Protein abundance in wild-type human A549 lung adenocarcinoma cells [1-314 of 7233]

Whole-cell lysates of A549 cells, a widely used human non-small cell lung cancer line, were analysed by label-free data-independent mass spectrometry. These wild-type cells were the reference in a study of the proteasome activator PA200 (PSME4), which binds the 20S catalytic core of the proteasome.

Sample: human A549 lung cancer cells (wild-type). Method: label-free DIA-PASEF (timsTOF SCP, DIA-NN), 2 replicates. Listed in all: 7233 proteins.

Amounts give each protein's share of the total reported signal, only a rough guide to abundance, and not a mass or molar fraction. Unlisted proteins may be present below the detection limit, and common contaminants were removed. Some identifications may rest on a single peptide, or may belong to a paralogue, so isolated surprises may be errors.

Rank	Gene	Accession	Share (%)
1	AKR1B10	O60218	0.55
2	PKM	P14618	0.54
3	EEF1A2	Q05639	0.54
4	POTEF	A5A3E0	0.52
5	ATP5F1B	P06576	0.49
6	GAPDH	P04406	0.46
7	ENO1	P06733	0.46
8	ALDH1A1	P00352	0.45
9	HSPD1	P10809	0.44
10	AKR1C3	P42330	0.43
11	ALDH3A1	P30838	0.41
12	HSPA1A	P0DMV8	0.41
13	G6PD	P11413	0.4
14	AKR1B1	P15121	0.38
15	ANXA2	P07355	0.38
16	TKT	P29401	0.38
17	NME2	P22392	0.37
18	H4C1	P62805	0.37
19	ALDOA	P04075	0.37
20	TUBB	P07437	0.36
21	HSP90AB1	P08238	0.35
22	EEF1A1	P68104	0.35
23	KRT8	P05787	0.34
24	UBC	P0CG48	0.34
25	ACTB	P60709	0.34
26	HSP90AA1	P07900	0.34
27	ANXA1	P04083	0.31
28	ANXA2P2	A6NMY6	0.31
29	SLC25A3	Q00325	0.31
30	EEF2	P13639	0.3
31	LDHB	P07195	0.29
32	PPIB	P23284	0.29
33	PFN1	P07737	0.28
34	FLNA	P21333	0.28
35	TPI1	P60174	0.28
36	YWHAZ	P63104	0.28
37	CANX	P27824	0.27
38	GPI	P06744	0.27
39	S100A11	P31949	0.26
40	RACK1	P63244	0.25
41	HSPA9	P38646	0.25
42	YWHAE	P62258	0.24
43	S100A6	P06703	0.24
44	PGD	P52209	0.23
45	VAT1	Q99536	0.22
46	TUBA4A	P68366	0.22
47	MDH1	P40925	0.22
48	PHB1	P35232	0.21
49	LGALS1	P09382	0.21
50	PRDX2	P32119	0.21
51	SLC3A2	P08195	0.21
52	ATP5F1A	P25705	0.2
53	TPM4	P67936	0.2
54	TXNRD1	Q16881	0.2
55	EZR	P15311	0.2
56	PRDX1	Q06830	0.2
57	UCHL1	P09936	0.19
58	LDHA	P00338	0.19
59	GOT2	P00505	0.19
60	NQO1	P15559	0.18
61	RPL19	P84098	0.18
62	VIM	P08670	0.18
63	PGK1	P00558	0.18
64	PTGR1	Q14914	0.17
65	RAN	P62826	0.17
66	PDIA3	P30101	0.17
67	AKR1C2	P52895	0.17
68	FLNB	O75369	0.17
69	FDXR	P22570	0.17
70	UGDH	O60701	0.17
71	MTHFD1	P11586	0.16
72	SUPT6H	Q7KZ85	0.16
73	TXN	P10599	0.16
74	LASP1	Q14847	0.16
75	H1-4	P10412	0.16
76	RPS18	P62269	0.16
77	EIF4A1	P60842	0.16
78	HSP90B1	P14625	0.16
79	RPS3A	P61247	0.16
80	KRT18	P05783	0.15
81	H3C15	Q71DI3	0.15
82	RPL3	P39023	0.15
83	BCS1L	Q9Y276	0.15
84	PHB2	Q99623	0.15
85	HSPA8	P11142	0.15
86	ACTN4	O43707	0.15
87	YBX1	P67809	0.14
88	EEF1G	P26641	0.14
89	RPS7	P62081	0.14
90	EIF5AL1	Q6IS14	0.14
91	RPS12	P25398	0.14
92	TUBB2B	Q9BVA1	0.14
93	YWHAQ	P27348	0.14
94	AKR1B15	C9JRZ8	0.14
95	NAMPT	P43490	0.14
96	RPL28	P46779	0.14
97	HSPA5	P11021	0.14
98	RTN4	Q9NQC3	0.14
99	RPS14	P62263	0.14
100	TUFM	P49411	0.14
101	PLEC	Q15149	0.13
102	HDGFL2	Q7Z4V5	0.13
103	EFTUD2	Q15029	0.13
104	DSTN	P60981	0.13
105	ACTN1	P12814	0.13
106	ETFB	P38117	0.13
107	RPL6	Q02878	0.13
108	APRT	P07741	0.13
109	RPL12	P30050	0.13
110	POLD2	P49005	0.13
111	RPL23A	P62750	0.13
112	AHCY	P23526	0.12
113	HSPB1	P04792	0.12
114	YWHAB	P31946	0.12
115	VCP	P55072	0.12
116	PRDX5	P30044	0.12
117	RPL5	P46777	0.12
118	ZNF777	Q9ULD5	0.12
119	P4HB	P07237	0.12
120	FSCN1	Q16658	0.12
121	ARF3	P61204	0.12
122	RPS3	P23396	0.12
123	RPL31	P62899	0.12
124	BASP1	P80723	0.11
125	PFKP	Q01813	0.11
126	IDH1	O75874	0.11
127	SSB	P05455	0.11
128	ACTG2	P63267	0.11
129	CCT8	P50990	0.11
130	UQCRFS1P1	P0C7P4	0.11
131	HNRNPK	P61978	0.11
132	SSBP1	Q04837	0.11
133	MSN	P26038	0.11
134	CALR	P27797	0.11
135	RPS11	P62280	0.11
136	AHNAK	Q09666	0.11
137	ACLY	P53396	0.11
138	VDAC1	P21796	0.11
139	H2BC11	P06899	0.1
140	BLVRB	P30043	0.1
141	S100A4	P26447	0.1
142	TUBA1B	P68363	0.1
143	TUBB4B	P68371	0.1
144	OLA1	Q9NTK5	0.1
145	TP53I3	Q53FA7	0.1
146	RPL21	P46778	0.1
147	BARD1	Q99728	0.1
148	HSPE1	P61604	0.099
149	NME1	P15531	0.098
150	NCAM2	O15394	0.098
151	GSTO1	P78417	0.098
152	RPS4X	P62701	0.098
153	WARS1	P23381	0.097
154	TALDO1	P37837	0.096
155	PGAM1	P18669	0.096
156	NSFL1C	Q9UNZ2	0.096
157	THAP12	O43422	0.095
158	IMPDH1	P20839	0.094
159	RPL18	Q07020	0.094
160	PSMA1	P25786	0.093
161	STOML2	Q9UJZ1	0.093
162	RPLP0	P05388	0.092
163	SLC7A5	Q01650	0.092
164	SOD1	P00441	0.091
165	WDR1	O75083	0.091
166	C19orf25	Q9UFG5	0.091
167	GANAB	Q14697	0.09
168	RAB1B	Q9H0U4	0.09
169	VCL	P18206	0.089
170	RAB10	P61026	0.089
171	ANXA4	P09525	0.088
172	TAGLN2	P37802	0.088
173	NARS1	O43776	0.088
174	BCAP31	P51572	0.088
175	ACP1	P24666	0.087
176	TMED9	Q9BVK6	0.086
177	POLD3	Q15054	0.086
178	PCBP2	Q15366	0.086
179	ATP2A2	P16615	0.086
180	AKR1A1	P14550	0.086
181	RPL13A	P40429	0.086
182	ECH1	Q13011	0.085
183	EEF1D	P29692	0.085
184	AIFM1	O95831	0.085
185	RPS19	P39019	0.084
186	EIF4B	P23588	0.084
187	PABPC1	P11940	0.084
188	AGR2	O95994	0.083
189	MYOF	Q9NZM1	0.083
190	SLC25A5	P05141	0.082
191	ZMYM6	O95789	0.082
192	ZCCHC3	Q9NUD5	0.082
193	HSPA6	P17066	0.081
194	RPL26	P61254	0.081
195	UQCRC1	P31930	0.081
196	CYCS	P99999	0.081
197	PCNA	P12004	0.081
198	UBE2N	P61088	0.081
199	MUC5AC	P98088	0.081
200	CS	O75390	0.08
201	AHNAK2	Q8IVF2	0.08
202	CCDC47	Q96A33	0.08
203	RPS15A	P62244	0.08
204	PNP	P00491	0.08
205	STIP1	P31948	0.08
206	TUBA8	Q9NY65	0.079
207	MYH9	P35579	0.079
208	PYGL	P06737	0.078
209	LRPPRC	P42704	0.078
210	RPS9	P46781	0.077
211	GSN	P06396	0.077
212	SRSF3	P84103	0.077
213	ECE1	P42892	0.077
214	CLTC	Q00610	0.076
215	ERCC6	Q03468	0.076
216	ZC3H18	Q86VM9	0.076
217	PA2G4	Q9UQ80	0.076
218	ANXA5	P08758	0.075
219	ERP29	P30040	0.075
220	PRDX4	Q13162	0.075
221	CLTA	P09496	0.075
222	YWHAG	P61981	0.074
223	HNRNPA2B1	P22626	0.074
224	RPL15	P61313	0.074
225	EIF1AY	O14602	0.074
226	CTSD	P07339	0.074
227	DDI2	Q5TDH0	0.074
228	RPL4	P36578	0.073
229	NPM1	P06748	0.073
230	RPL17	P18621	0.073
231	CNOT3	O75175	0.073
232	VDAC2	P45880	0.073
233	EIF5A2	Q9GZV4	0.073
234	UBE2V1	Q13404	0.072
235	GDI2	P50395	0.072
236	PDIA4	P13667	0.072
237	RPL13	P26373	0.072
238	HADHB	P55084	0.071
239	KRT7	P08729	0.071
240	TMX1	Q9H3N1	0.071
241	SMAD3	P84022	0.071
242	ARHGDIA	P52565	0.07
243	NPEPPS	P55786	0.07
244	HADHA	P40939	0.07
245	UBA1	P22314	0.069
246	ERO1B	Q86YB8	0.069
247	H2AC21	Q8IUE6	0.069
248	IQGAP1	P46940	0.069
249	RCN1	Q15293	0.069
250	CLIC1	O00299	0.068
251	AARS1	P49588	0.068
252	RPL35	P42766	0.068
253	ATP5F1D	P30049	0.068
254	YARS1	P54577	0.068
255	NAP1L4	Q99733	0.068
256	RPL36	Q9Y3U8	0.068
257	KARS1	Q15046	0.067
258	KPNB1	Q14974	0.067
259	RPL11	P62913	0.067
260	PSMB5	P28074	0.066
261	MDH2	P40926	0.066
262	RPL7A	P62424	0.066
263	RPS20	P60866	0.066
264	GDI1	P31150	0.066
265	TBCB	Q99426	0.066
266	PPIAL4E	A0A075B759	0.066
267	PSMC4	P43686	0.065
268	VPS29	Q9UBQ0	0.065
269	RPN2	P04844	0.065
270	PSMB6	P28072	0.065
271	EFHD2	Q96C19	0.065
272	SAE1	Q9UBE0	0.065
273	RAB5C	P51148	0.065
274	XRCC5	P13010	0.064
275	NCL	P19338	0.064
276	XRCC6	P12956	0.064
277	HK1	P19367	0.064
278	TOMM40	O96008	0.064
279	UBE2L5	A0A1B0GUS4	0.064
280	EPHX1	P07099	0.064
281	ETFA	P13804	0.064
282	SFXN1	Q9H9B4	0.064
283	RPL34	P49207	0.063
284	GLUD2	P49448	0.063
285	ARF1	P84077	0.063
286	ECI1	P42126	0.063
287	CSTB	P04080	0.063
288	ACTR3B	Q9P1U1	0.063
289	PSMD1	Q99460	0.063
290	TGM2	P21980	0.063
291	HNRNPH1	P31943	0.063
292	PSAT1	Q9Y617	0.063
293	BANF1	O75531	0.062
294	PRDX3	P30048	0.062
295	RAB1A	P62820	0.062
296	CBR1	P16152	0.062
297	CAPNS1	P04632	0.062
298	H1-6	P22492	0.062
299	PSMA6	P60900	0.062
300	ATIC	P31939	0.062
301	EIF2S1	P05198	0.062
302	CYB5R3	P00387	0.061
303	FH	P07954	0.061
304	EIF5A	P63241	0.061
305	CCT7	Q99832	0.061
306	PYGB	P11216	0.061
307	RPSA	P08865	0.061
308	C1QBP	Q07021	0.061
309	FLNC	Q14315	0.06
310	HNRNPA1	P09651	0.06
311	PTBP1	P26599	0.06
312	SLC25A6	P12236	0.06
313	PAICS	P22234	0.06
314	RPL8	P62917	0.06

Beside glycolytic enzymes, chaperones and cytoskeletal proteins, several detoxifying enzymes rank near the top, including aldo-keto reductases AKR1B10, AKR1C3 and AKR1B1 and aldehyde dehydrogenases ALDH1A1 and ALDH3A1. Closely related paralogues such as PKM and PKLR, or EEF1A1 and EEF1A2, share many peptides, so the values for the less expected member of each pair may partly reflect its relative.